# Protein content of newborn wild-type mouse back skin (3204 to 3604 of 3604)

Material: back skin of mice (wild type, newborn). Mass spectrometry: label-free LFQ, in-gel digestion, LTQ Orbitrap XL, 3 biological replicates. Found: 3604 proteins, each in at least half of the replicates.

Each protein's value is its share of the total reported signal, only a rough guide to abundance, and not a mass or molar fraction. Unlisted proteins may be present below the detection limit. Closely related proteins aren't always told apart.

rank,gene_name,protein_name,amount (ppm),detected_in
3204,Epm2aip1,EPM2A-interacting protein 1,5.7,2/3
3205,Mrps16,Small ribosomal subunit protein bS16m,5.7,2/3
3206,Kyat1,Kynurenine--oxoglutarate transaminase 1,5.7,3/3
3207,Mme,Neprilysin,5.7,3/3
3208,Pter,N-acetyltaurine hydrolase,5.7,3/3
3209,Tfip11,Tuftelin-interacting protein 11,5.6,3/3
3210,Cc2d1b,Coiled-coil and C2 domain-containing protein 1B,5.6,3/3
3211,Vrk1,Serine/threonine-protein kinase VRK1,5.6,2/3
3212,Obsl1,Obscurin-like protein 1,5.6,3/3
3213,Commd4,COMM domain-containing protein 4,5.6,3/3
3214,Larp4,La-related protein 4,5.6,3/3
3215,Cysrt1,Cysteine-rich tail protein 1,5.6,3/3
3216,Isca2,"Iron-sulfur cluster assembly 2 homolog, mitochondrial",5.6,3/3
3217,Exoc5,Exocyst complex component 5,5.6,3/3
3218,Sdf2l1,Stromal cell-derived factor 2-like protein 1,5.6,3/3
3219,Rabl6,Rab-like protein 6,5.5,3/3
3220,Cryl1,Lambda-crystallin homolog,5.5,3/3
3221,Krt26,"Keratin, type I cytoskeletal 26",5.5,3/3
3222,Acox3,Peroxisomal acyl-coenzyme A oxidase 3,5.5,3/3
3223,Man1b1,"Endoplasmic reticulum mannosyl-oligosaccharide 1,2-alpha-mannosidase",5.4,3/3
3224,Fam241b,Protein FAM241B,5.4,3/3
3225,Hspbp1,Hsp70-binding protein 1,5.4,3/3
3226,Hspb3,Heat shock protein beta-3,5.4,3/3
3227,Scrn2,Secernin-2,5.4,3/3
3228,Sqor,"Sulfide:quinone oxidoreductase, mitochondrial",5.4,2/3
3229,Pum2,Pumilio homolog 2,5.4,3/3
3230,Maip1,"m-AAA protease-interacting protein 1, mitochondrial",5.4,3/3
3231,Cyfip2,Cytoplasmic FMR1-interacting protein 2,5.4,3/3
3232,Tex264,Testis-expressed protein 264 homolog,5.4,2/3
3233,Ylpm1,YLP motif-containing protein 1,5.4,3/3
3234,Rabac1,Prenylated Rab acceptor protein 1,5.4,3/3
3235,Chchd6,MICOS complex subunit Mic25,5.4,3/3
3236,P04945,Ig kappa chain V-VI region NQ2-6.1,5.3,3/3
3237,Rrs1,Ribosome biogenesis regulatory protein homolog,5.3,3/3
3238,Krt85,"Keratin, type II cuticular Hb5",5.3,3/3
3239,Glb1,Beta-galactosidase,5.3,2/3
3240,Lgals6,Galectin-6,5.3,2/3
3241,Cdh3,Cadherin-3,5.3,3/3
3242,Vamp2,Vesicle-associated membrane protein 2,5.3,3/3
3243,Itsn1,Intersectin-1,5.3,3/3
3244,Lypd5,Ly6/PLAUR domain-containing protein 5,5.2,2/3
3245,Rock1,Rho-associated protein kinase 1,5.2,3/3
3246,Dctn6,Dynactin subunit 6,5.2,3/3
3247,Pmvk,Phosphomevalonate kinase,5.2,3/3
3248,Scfd2,Sec1 family domain-containing protein 2,5.2,3/3
3249,Fer,Tyrosine-protein kinase Fer,5.2,3/3
3250,Tbc1d17,TBC1 domain family member 17,5.2,3/3
3251,Cacnb1,Voltage-dependent L-type calcium channel subunit beta-1,5.2,3/3
3252,Gbp7,Guanylate-binding protein 7,5.2,3/3
3253,Ctnnbip1,Beta-catenin-interacting protein 1,5.1,3/3
3254,Ppp5c,Serine/threonine-protein phosphatase 5,5.1,3/3
3255,Tbrg4,FAST kinase domain-containing protein 4,5.1,2/3
3256,Rab4b,Ras-related protein Rab-4B,5.1,3/3
3257,Slc44a2,Choline transporter-like protein 2,5.1,3/3
3258,Iws1,Protein IWS1 homolog,5.1,3/3
3259,Qrich1,Transcriptional regulator QRICH1,5.1,3/3
3260,Krt33a,"Keratin, type I cuticular Ha3-I",5.1,3/3
3261,Zc3h7b,Zinc finger CCCH type containing 7B,5.1,3/3
3262,Tubgcp3,Gamma-tubulin complex component 3,5.1,3/3
3263,Xpnpep2,Xaa-Pro aminopeptidase 2,5.1,3/3
3264,Luc7l,Putative RNA-binding protein Luc7-like 1,5.1,2/3
3265,Ncbp2,Nuclear cap-binding protein subunit 2,5.1,3/3
3266,Vtn,Vitronectin,5,3/3
3267,Pde12,"2',5'-phosphodiesterase 12",5,3/3
3268,Safb2,Scaffold attachment factor B2,5,3/3
3269,Acsbg1,Long-chain-fatty-acid--CoA ligase ACSBG1,5,3/3
3270,Atad1,Outer mitochondrial transmembrane helix translocase,5,3/3
3271,Pwp2,Periodic tryptophan protein 2 homolog,5,3/3
3272,Ift122,Intraflagellar transport protein 122 homolog,5,3/3
3273,Manbal,Protein MANBAL,5,3/3
3274,Pdzd11,PDZ domain-containing protein 11,5,3/3
3275,Adh6a,Alcohol dehydrogenase 6A (class V),5,3/3
3276,Heph,Hephaestin,5,3/3
3277,Vwa2,von Willebrand factor A domain-containing protein 2,5,3/3
3278,Ank3,Ankyrin-3,5,3/3
3279,Ngly1,Peptide-N(4)-(N-acetyl-beta-glucosaminyl)asparagine amidase,5,3/3
3280,Bloc1s1,Biogenesis of lysosome-related organelles complex 1 subunit 1,5,3/3
3281,Sorbs1,Sorbin and SH3 domain-containing protein 1,5,2/3
3282,Far1,Fatty acyl-CoA reductase 1,4.9,3/3
3283,Gns,N-acetylglucosamine-6-sulfatase,4.9,3/3
3284,Mon2,Protein MON2 homolog,4.9,3/3
3285,Mrpl13,Large ribosomal subunit protein uL13m,4.9,3/3
3286,Pnpt1,"Polyribonucleotide nucleotidyltransferase 1, mitochondrial",4.9,3/3
3287,Krt87,"Keratin, type II cuticular 87",4.9,3/3
3288,Rnaseh2a,Ribonuclease H2 subunit A,4.8,3/3
3289,Snx27,Sorting nexin-27,4.8,3/3
3290,Kif2a,Kinesin-like protein KIF2A,4.8,2/3
3291,Pex14,Peroxisomal membrane protein PEX14,4.8,3/3
3292,Setd3,Actin-histidine N-methyltransferase,4.8,3/3
3293,Creb1,Cyclic AMP-responsive element-binding protein 1,4.8,2/3
3294,Ppie,Peptidyl-prolyl cis-trans isomerase E,4.8,3/3
3295,Sptlc2,Serine palmitoyltransferase 2,4.8,3/3
3296,Prkaa1,5'-AMP-activated protein kinase catalytic subunit alpha-1,4.8,3/3
3297,Myo5a,Unconventional myosin-Va,4.8,3/3
3298,Pold2,DNA polymerase delta subunit 2,4.8,3/3
3299,Isy1,Pre-mRNA-splicing factor ISY1 homolog,4.8,3/3
3300,Rbm5,RNA-binding protein 5,4.7,3/3
3301,Trim23,E3 ubiquitin-protein ligase TRIM23,4.7,3/3
3302,Gpat3,Glycerol-3-phosphate acyltransferase 3,4.7,3/3
3303,Chd2/Chd1,Chromodomain-helicase-DNA-binding protein 2,4.7,2/3
3304,Trappc11,Trafficking protein particle complex subunit 11,4.6,3/3
3305,Tmprss4,Transmembrane protease serine 4,4.6,3/3
3306,Enpp3,Ectonucleotide pyrophosphatase/phosphodiesterase family member 3,4.6,3/3
3307,Rnf114,E3 ubiquitin-protein ligase RNF114,4.6,3/3
3308,Trappc12,Trafficking protein particle complex subunit 12,4.6,3/3
3309,Mrpl16,Large ribosomal subunit protein uL16m,4.6,3/3
3310,Golt1b,Vesicle transport protein GOT1B,4.6,3/3
3311,Arl15,ADP-ribosylation factor-like protein 15,4.6,3/3
3312,Cog3,Conserved oligomeric Golgi complex subunit 3,4.5,3/3
3313,Klkb1,Plasma kallikrein,4.5,3/3
3314,Grhl1,Grainyhead-like protein 1 homolog,4.5,3/3
3315,Ptpra,Receptor-type tyrosine-protein phosphatase alpha,4.5,3/3
3316,Septin6,Septin-6,4.5,2/3
3317,Smtn,,4.5,3/3
3318,Dnajc11,DnaJ homolog subfamily C member 11,4.5,3/3
3319,Trim25,E3 ubiquitin/ISG15 ligase TRIM25,4.4,3/3
3320,Rsf1,Remodeling and spacing factor 1,4.4,3/3
3321,Nvl,Nuclear valosin-containing protein-like,4.4,3/3
3322,Cog1,Conserved oligomeric Golgi complex subunit 1,4.4,3/3
3323,Mrpl55,Large ribosomal subunit protein mL55,4.4,3/3
3324,Uck2,Uridine-cytidine kinase 2,4.4,3/3
3325,Camk1,Calcium/calmodulin-dependent protein kinase type 1,4.4,3/3
3326,Pex3,Peroxisomal biogenesis factor 3,4.3,2/3
3327,Acp3,Prostatic acid phosphatase,4.3,3/3
3328,Rasa3,Ras GTPase-activating protein 3,4.3,3/3
3329,Gan,Gigaxonin,4.3,3/3
3330,Sh3bgrl2,SH3 domain-binding glutamic acid-rich-like protein 2,4.3,3/3
3331,Heatr3,HEAT repeat-containing protein 3,4.3,3/3
3332,Mrps22,Small ribosomal subunit protein mS22,4.3,2/3
3333,Larp4b,La-related protein 4B,4.3,3/3
3334,Afdn,Afadin,4.3,3/3
3335,Itga7,Integrin alpha-7,4.3,3/3
3336,Tcn2,Transcobalamin-2,4.3,3/3
3337,Snta1,Alpha-1-syntrophin,4.2,3/3
3338,Pik3r4,Phosphoinositide 3-kinase regulatory subunit 4,4.2,3/3
3339,Uros,Uroporphyrinogen-III synthase,4.2,3/3
3340,Mob2,MOB kinase activator 2,4.2,3/3
3341,Sorcs2,VPS10 domain-containing receptor SorCS2,4.1,3/3
3342,Get4,Golgi to ER traffic protein 4 homolog,4.1,2/3
3343,Stab1,Stabilin-1,4.1,3/3
3344,Micu1,"Calcium uptake protein 1, mitochondrial",4.1,2/3
3345,Nrap,Nebulin-related-anchoring protein,4.1,3/3
3346,Ovca2,Esterase OVCA2,4.1,2/3
3347,Prkci,Protein kinase C iota type,4.1,3/3
3348,Icam1,Intercellular adhesion molecule 1,4.1,3/3
3349,Sdcbp,Syntenin-1,4.1,3/3
3350,Fndc1,Fibronectin type III domain-containing protein 1,4.1,3/3
3351,Cdc26,Anaphase-promoting complex subunit CDC26,4.1,3/3
3352,Abhd6,Monoacylglycerol lipase ABHD6,4,3/3
3353,Srsf11,Serine and arginine-rich splicing factor 11,4,3/3
3354,Prkacb,cAMP-dependent protein kinase catalytic subunit beta,4,2/3
3355,Cggbp1,CGG triplet repeat-binding protein 1,4,3/3
3356,Hrg,Histidine-rich glycoprotein,4,3/3
3357,Rbm26,RNA-binding protein 26,4,3/3
3358,Krt35,"Keratin, type I cuticular Ha5",4,3/3
3359,Gclc,Glutamate--cysteine ligase catalytic subunit,4,3/3
3360,Dpp7,Dipeptidyl peptidase 2,4,3/3
3361,Dpysl5,Dihydropyrimidinase-related protein 5,4,2/3
3362,Trappc6b,Trafficking protein particle complex subunit 6B,4,3/3
3363,Padi2,Protein-arginine deiminase type-2,4,3/3
3364,Fhip2a,FHF complex subunit HOOK interacting protein 2A,3.9,3/3
3365,Dusp23,Dual specificity protein phosphatase 23,3.9,3/3
3366,Atp1b1,Sodium/potassium-transporting ATPase subunit beta-1,3.9,3/3
3367,Mmp2,72 kDa type IV collagenase,3.9,3/3
3368,Vamp7,Vesicle-associated membrane protein 7,3.9,2/3
3369,Acad10,Acyl-CoA dehydrogenase family member 10,3.9,3/3
3370,Fap,Prolyl endopeptidase FAP,3.9,3/3
3371,Trim33,E3 ubiquitin-protein ligase TRIM33,3.9,3/3
3372,Arhgef10l,Rho guanine nucleotide exchange factor 10-like protein,3.9,3/3
3373,Relch,RAB11-binding protein RELCH,3.9,3/3
3374,Bcl2,Apoptosis regulator Bcl-2,3.8,2/3
3375,Pdgfra,Platelet-derived growth factor receptor alpha,3.8,3/3
3376,Efnb1,Ephrin-B1,3.8,3/3
3377,Arhgap18,Rho GTPase-activating protein 18,3.8,3/3
3378,Med23,Mediator of RNA polymerase II transcription subunit 23,3.8,3/3
3379,Bcl7c/Bcl7b/Bcl7a,B-cell CLL/lymphoma 7 protein family member C,3.8,2/3
3380,Pno1,RNA-binding protein PNO1,3.8,3/3
3381,Psme4,Proteasome activator complex subunit 4,3.8,3/3
3382,Alpl,"Alkaline phosphatase, tissue-nonspecific isozyme",3.8,3/3
3383,Cog2,Conserved oligomeric Golgi complex subunit 2,3.7,2/3
3384,Thbs2,Thrombospondin-2,3.7,3/3
3385,Nudt14,Uridine diphosphate glucose pyrophosphatase NUDT14,3.7,2/3
3386,Rptor,Regulatory-associated protein of mTOR,3.7,3/3
3387,Selenos,Selenoprotein S,3.7,2/3
3388,Abat,"4-aminobutyrate aminotransferase, mitochondrial",3.7,2/3
3389,Dsg2,Desmoglein-2,3.7,3/3
3390,Ssna1,Microtubule nucleation factor SSNA1,3.7,3/3
3391,Apaf1,Apoptotic protease-activating factor 1,3.7,3/3
3392,Mrps14,Small ribosomal subunit protein uS14m,3.7,3/3
3393,Txndc9,Thioredoxin domain-containing protein 9,3.6,3/3
3394,Bcl11b,B-cell lymphoma/leukemia 11B,3.6,3/3
3395,Synm,Synemin,3.6,3/3
3396,Ncbp2as2,Ncbp2 antisense 2 (head to head),3.6,3/3
3397,Map7d1,MAP7 domain-containing protein 1,3.6,3/3
3398,Ints6,Integrator complex subunit 6,3.6,3/3
3399,Trim2,Tripartite motif-containing protein 2,3.6,2/3
3400,Rasa1,Ras GTPase-activating protein 1,3.6,3/3
3401,Pltp,Phospholipid transfer protein,3.6,2/3
3402,Med11,Mediator of RNA polymerase II transcription subunit 11,3.6,3/3
3403,Fbp2,"Fructose-1,6-bisphosphatase isozyme 2",3.5,2/3
3404,Ccdc6,Coiled-coil domain-containing protein 6,3.5,3/3
3405,Pf4,Platelet factor 4,3.5,2/3
3406,Zc3h4,Zinc finger CCCH domain-containing protein 4,3.5,3/3
3407,Noc2l,Nucleolar complex protein 2 homolog,3.5,2/3
3408,Efemp1,EGF-containing fibulin-like extracellular matrix protein 1,3.5,3/3
3409,Dhx16,Pre-mRNA-splicing factor ATP-dependent RNA helicase DHX16,3.5,3/3
3410,Meltf,Melanotransferrin,3.5,2/3
3411,Ppp3cb,Serine/threonine-protein phosphatase 2B catalytic subunit beta isoform,3.5,3/3
3412,Mrpl2,Large ribosomal subunit protein uL2m,3.5,3/3
3413,Adam17,Disintegrin and metalloproteinase domain-containing protein 17,3.5,3/3
3414,Kat7,Histone acetyltransferase KAT7,3.5,3/3
3415,Armcx3,Armadillo repeat-containing X-linked protein 3,3.5,2/3
3416,Abhd16a,Phosphatidylserine lipase ABHD16A,3.5,3/3
3417,Chmp6,Charged multivesicular body protein 6,3.4,3/3
3418,Rtf1,RNA polymerase-associated protein RTF1 homolog,3.4,2/3
3419,Pdp1,"[Pyruvate dehydrogenase [acetyl-transferring]]-phosphatase 1, mitochondrial",3.4,3/3
3420,Crot,Peroxisomal carnitine O-octanoyltransferase,3.4,3/3
3421,Mypn,Myopalladin,3.4,3/3
3422,Inf2,Inverted formin-2,3.4,3/3
3423,Ogdhl,"2-oxoglutarate dehydrogenase-like, mitochondrial",3.4,3/3
3424,Rmdn3,Regulator of microtubule dynamics protein 3,3.4,3/3
3425,Ppwd1,Peptidylprolyl isomerase domain and WD repeat-containing protein 1,3.4,3/3
3426,Cyp2b10,Cytochrome P450 2B10,3.4,3/3
3427,Cnp,"2',3'-cyclic-nucleotide 3'-phosphodiesterase",3.3,3/3
3428,Ccdc167,Coiled-coil domain-containing protein 167,3.3,2/3
3429,Smim20,Small integral membrane protein 20,3.3,3/3
3430,Ece1,Endothelin-converting enzyme 1,3.3,2/3
3431,Mtch1,Mitochondrial carrier homolog 1,3.3,2/3
3432,Spink5,"Serine peptidase inhibitor, Kazal type 5",3.3,2/3
3433,Abca9,ATP-binding cassette sub-family A member 9,3.2,3/3
3434,Akr1c18,Aldo-keto reductase family 1 member C18,3.2,2/3
3435,Ints5,Integrator complex subunit 5,3.2,3/3
3436,Nup188,Nucleoporin NUP188,3.2,3/3
3437,Lcn2,Neutrophil gelatinase-associated lipocalin,3.2,3/3
3438,Chrac1,Chromatin accessibility complex protein 1,3.2,3/3
3439,Romo1,Reactive oxygen species modulator 1,3.2,2/3
3440,Dcp1a,mRNA-decapping enzyme 1A,3.2,3/3
3441,Mre11,Double-strand break repair protein MRE11,3.2,3/3
3442,Dctn5,Dynactin subunit 5,3.2,3/3
3443,P01630,Ig kappa chain V-II region 7S34.1,3.1,3/3
3444,Gfm2,"Ribosome-releasing factor 2, mitochondrial",3.1,3/3
3445,Ric8a,Chaperone Ric-8A,3.1,3/3
3446,Gnl1,Guanine nucleotide-binding protein-like 1,3.1,3/3
3447,Ubxn7,UBX domain-containing protein 7,3.1,2/3
3448,C5,Complement C5,3.1,3/3
3449,Ahctf1,Protein ELYS,3.1,3/3
3450,Syne3,Nesprin-3,3.1,3/3
3451,Zpr1,Zinc finger protein ZPR1,3.1,3/3
3452,Ddx54,ATP-dependent RNA helicase DDX54,3,3/3
3453,Dock2,Dedicator of cytokinesis protein 2,3,2/3
3454,Lypd3,Ly6/PLAUR domain-containing protein 3,3,2/3
3455,Ints8,Integrator complex subunit 8,3,3/3
3456,Trappc4,Trafficking protein particle complex subunit 4,3,3/3
3457,Pcbd1,Pterin-4-alpha-carbinolamine dehydratase,3,3/3
3458,Wdr26,WD repeat-containing protein 26,3,2/3
3459,Psen1/Psen2,Presenilin-1,3,3/3
3460,Vcam1,Vascular cell adhesion protein 1,3,3/3
3461,Selenon,Selenoprotein N,3,2/3
3462,Reps1,RalBP1-associated Eps domain-containing protein 1,2.9,2/3
3463,Marchf5,E3 ubiquitin-protein ligase MARCHF5,2.9,2/3
3464,Tcap,Telethonin,2.9,3/3
3465,Mrpl34,Large ribosomal subunit protein bL34m,2.9,3/3
3466,Osbpl11,Oxysterol-binding protein-related protein 11,2.9,3/3
3467,Exosc5,Exosome complex component RRP46,2.9,2/3
3468,Mospd1,Motile sperm domain-containing protein 1,2.9,3/3
3469,Os9,Protein OS-9,2.9,3/3
3470,Sdr16c6,Short-chain dehydrogenase/reductase family 16C member 6,2.9,3/3
3471,Bckdk,Branched-chain alpha-ketoacid dehydrogenase kinase,2.8,3/3
3472,Mbp,Myelin basic protein,2.8,3/3
3473,Ndn,Necdin,2.8,2/3
3474,Pvr,Poliovirus receptor,2.8,3/3
3475,Ecsit,"Evolutionarily conserved signaling intermediate in Toll pathway, mitochondrial",2.8,3/3
3476,Naprt,Nicotinate phosphoribosyltransferase,2.8,2/3
3477,Erbin,Erbin,2.8,2/3
3478,Cthrc1,Collagen triple helix repeat-containing protein 1,2.8,3/3
3479,Ints1,Integrator complex subunit 1,2.7,3/3
3480,Steap4,Metalloreductase STEAP4,2.7,2/3
3481,Exosc8,Exosome complex component RRP43,2.7,2/3
3482,Klk10,Kallikrein j,2.7,3/3
3483,Micu2,"Calcium uptake protein 2, mitochondrial",2.7,2/3
3484,Esam,Endothelial cell-selective adhesion molecule,2.6,2/3
3485,Tbc1d8b,TBC1 domain family member 8B,2.6,3/3
3486,Hspa13,Heat shock 70 kDa protein 13,2.6,3/3
3487,Tpbg,Trophoblast glycoprotein,2.6,3/3
3488,Ppm1f,Protein phosphatase 1F,2.6,2/3
3489,Fntb,Protein farnesyltransferase subunit beta,2.6,2/3
3490,Lrg1,Leucine-rich HEV glycoprotein,2.5,3/3
3491,Camsap3,Calmodulin-regulated spectrin-associated protein 3,2.5,2/3
3492,Nceh1,Neutral cholesterol ester hydrolase 1,2.5,3/3
3493,Entpd1,Ectonucleoside triphosphate diphosphohydrolase 1,2.5,3/3
3494,Ints2,Integrator complex subunit 2,2.5,3/3
3495,Nipbl,Nipped-B-like protein,2.5,3/3
3496,Rtl1,Retrotransposon-like protein 1,2.5,3/3
3497,Map1s,Microtubule-associated protein 1S,2.5,3/3
3498,Phlda3,Pleckstrin homology-like domain family A member 3,2.5,3/3
3499,Bet1,BET1 homolog,2.5,3/3
3500,Inpp1,Inositol polyphosphate 1-phosphatase,2.5,3/3
3501,Cyp2s1,Cytochrome P450 2S1,2.5,2/3
3502,Slc12a4,Solute carrier family 12 member 4,2.5,3/3
3503,Tceal7,Transcription elongation factor A protein-like 7,2.4,3/3
3504,Fyco1,FYVE and coiled-coil domain-containing protein 1,2.4,3/3
3505,Daam1,Disheveled-associated activator of morphogenesis 1,2.4,3/3
3506,Ctps2,CTP synthase 2,2.4,3/3
3507,Calcoco1,Calcium-binding and coiled-coil domain-containing protein 1,2.4,3/3
3508,Sigmar1,Sigma non-opioid intracellular receptor 1,2.4,2/3
3509,Myd88,Myeloid differentiation primary response protein MyD88,2.4,3/3
3510,Irgq,Immunity-related GTPase family Q protein,2.4,2/3
3511,Phf2,Lysine-specific demethylase PHF2,2.4,3/3
3512,Abi3bp,ABI family member 3 binding protein,2.4,2/3
3513,P01674,Ig kappa chain V-III region PC 2154,2.4,3/3
3514,Exoc1,Exocyst complex component 1,2.4,2/3
3515,Casp8,Caspase-8,2.4,3/3
3516,Bcap29,B-cell receptor-associated protein 29,2.3,2/3
3517,Pop1,"Processing of precursor 1, ribonuclease P/MRP family, (S. cerevisiae)",2.3,3/3
3518,Agps,"Alkyldihydroxyacetonephosphate synthase, peroxisomal",2.3,3/3
3519,Steap3,Metalloreductase STEAP3,2.3,3/3
3520,Pir,Pirin,2.3,2/3
3521,Ubr5,E3 ubiquitin-protein ligase UBR5,2.3,3/3
3522,Tsen34,tRNA-splicing endonuclease subunit Sen34,2.3,3/3
3523,Itgb2,Integrin beta-2,2.2,3/3
3524,Epcam,Epithelial cell adhesion molecule,2.2,2/3
3525,Mylk2,"Myosin light chain kinase 2, skeletal/cardiac muscle",2.2,2/3
3526,Krt31,"Keratin, type I cuticular Ha1",2.1,3/3
3527,Cog6,Conserved oligomeric Golgi complex subunit 6,2.1,3/3
3528,Nelfa,Negative elongation factor A,2.1,3/3
3529,Far2,Fatty acyl-CoA reductase 2,2.1,3/3
3530,Bbox1,Gamma-butyrobetaine dioxygenase,2.1,2/3
3531,Commd6,COMM domain-containing protein 6,2,2/3
3532,Cadm3,Cell adhesion molecule 3,2,3/3
3533,Tp53rkb,EKC/KEOPS complex subunit Tp53rkb,2,2/3
3534,Trim32,E3 ubiquitin-protein ligase TRIM32,2,3/3
3535,Alox12,Polyunsaturated fatty acid lipoxygenase ALOX12,2,3/3
3536,Alox12e,"Polyunsaturated fatty acid (12S)/(13S)-lipoxygenase, epidermal-type",1.9,2/3
3537,Sphk2,Sphingosine kinase 2,1.9,3/3
3538,Ttc27,Tetratricopeptide repeat protein 27,1.9,3/3
3539,Serpind1,Heparin cofactor 2,1.9,3/3
3540,Aspscr1,Tether containing UBX domain for GLUT4,1.9,2/3
3541,Scgb2b26,ABPBG26,1.9,3/3
3542,Padi3,Protein-arginine deiminase type-3,1.9,2/3
3543,Vps13c,Intermembrane lipid transfer protein VPS13C,1.8,3/3
3544,Snx18,Sorting nexin-18,1.8,2/3
3545,Psmb10,Proteasome subunit beta type-10,1.8,3/3
3546,Med17,Mediator of RNA polymerase II transcription subunit 17,1.8,2/3
3547,Krt84,"Keratin, type II cuticular Hb4",1.8,3/3
3548,Appl2,DCC-interacting protein 13-beta,1.8,2/3
3549,Tkfc,Triokinase/FMN cyclase,1.7,2/3
3550,Wiz,Protein Wiz,1.7,2/3
3551,Osbpl5,Oxysterol-binding protein-related protein 5,1.7,3/3
3552,Gda,Guanine deaminase,1.7,3/3
3553,Pi4ka,Phosphatidylinositol 4-kinase alpha,1.7,3/3
3554,Gtf3c1,General transcription factor 3C polypeptide 1,1.7,2/3
3555,Fbp1,"Fructose-1,6-bisphosphatase 1",1.6,2/3
3556,Atp2c1,Calcium-transporting ATPase type 2C member 1,1.6,3/3
3557,Pdk2,"[Pyruvate dehydrogenase (acetyl-transferring)] kinase isozyme 2, mitochondrial",1.6,2/3
3558,Kng2,Kininogen 2,1.6,3/3
3559,Cpn2,Carboxypeptidase N subunit 2,1.6,3/3
3560,Arl6ip1,ADP-ribosylation factor-like protein 6-interacting protein 1,1.6,3/3
3561,C1qc,Complement C1q subcomponent subunit C,1.5,3/3
3562,Afm,Afamin,1.5,3/3
3563,Mug1,Murinoglobulin-1,1.5,3/3
3564,Llgl1,Lethal(2) giant larvae protein homolog 1,1.5,2/3
3565,Cnep1r1,Nuclear envelope phosphatase-regulatory subunit 1,1.5,3/3
3566,Pla2g7,Platelet-activating factor acetylhydrolase,1.5,2/3
3567,Nelfcd,Negative elongation factor D,1.5,2/3
3568,Tars3,"Threonine--tRNA ligase 2, cytoplasmic",1.4,2/3
3569,Scly,Selenocysteine lyase,1.4,2/3
3570,Podn,Podocan,1.4,3/3
3571,Olfml1,Olfactomedin-like 1,1.4,2/3
3572,Wdr46,WD repeat-containing protein 46,1.4,2/3
3573,Gpcpd1,Glycerophosphocholine phosphodiesterase GPCPD1,1.3,2/3
3574,Ugt1a1,UDP-glucuronosyltransferase 1A1,1.3,2/3
3575,Kif3a,Kinesin-like protein KIF3A,1.2,3/3
3576,Gbp2,Guanylate-binding protein 2,1.2,2/3
3577,Tbc1d9b,TBC1 domain family member 9B,1.2,3/3
3578,Trrap,Transformation/transcription domain-associated protein,1.2,3/3
3579,Srpx,Sushi-repeat-containing protein SRPX,1.2,3/3
3580,Pkia,cAMP-dependent protein kinase inhibitor alpha,1.2,2/3
3581,Ppp3r1,Calcineurin subunit B type 1,1.2,2/3
3582,Tppp,Tubulin polymerization-promoting protein,1.1,2/3
3583,Mup2,Major urinary protein 2,1.1,3/3
3584,Krt6a,"Keratin, type II cytoskeletal 6A",1.1,2/3
3585,Dmap1,DNA methyltransferase 1-associated protein 1,1,2/3
3586,Hhatl,Protein-cysteine N-palmitoyltransferase HHAT-like protein,0.94,3/3
3587,Aldh3a1,"Aldehyde dehydrogenase, dimeric NADP-preferring",0.93,3/3
3588,Exosc9,Exosome complex component RRP45,0.91,2/3
3589,Satb2,DNA-binding protein SATB2,0.86,2/3
3590,Mpz,Myelin protein P0,0.77,3/3
3591,Amy2a5,Pancreatic alpha-amylase 2a5,0.75,3/3
3592,Cyp2f2,Cytochrome P450 2F2,0.67,3/3
3593,H2-K1,"H-2 class I histocompatibility antigen, K-B alpha chain",0.65,2/3
3594,Jph2,Junctophilin-2,0.58,2/3
3595,Prx,Periaxin,0.46,2/3
3596,Chil3,Chitinase-like protein 3,0.34,3/3
3597,Clec10a,C-type lectin domain family 10 member A,0.33,2/3
3598,Cpa1,Carboxypeptidase A1,0.28,3/3
3599,A1bg,Alpha-1B-glycoprotein,0.19,3/3
3600,Arg1,Arginase-1,0.18,3/3
3601,Hpx,Hemopexin,0.17,3/3
3602,Mb,Myoglobin,0.16,3/3
3603,Scin,Scinderin,0.15,3/3
3604,Obp1a,Odorant-binding protein 1a,0.12,2/3